PTBP3, Polypyrimidine tract binding protein 3 in Chlorocebus sabaeus [A0A0D9RIR4]

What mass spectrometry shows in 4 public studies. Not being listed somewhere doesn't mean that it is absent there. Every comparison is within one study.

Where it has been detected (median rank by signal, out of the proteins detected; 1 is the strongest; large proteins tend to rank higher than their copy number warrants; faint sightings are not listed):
  Vero E6 cells (Chlorocebus sabaeus with Severe acute respiratory syndrome coronavirus 2); rank 1000 of 4400 (3 studies, 650 to 4300)
  COS-7 cells; rank 1500 of 7900 (1 study)
  Vero E6 cells; rank 2700 of 5100 (2 studies, 1300 to 4200)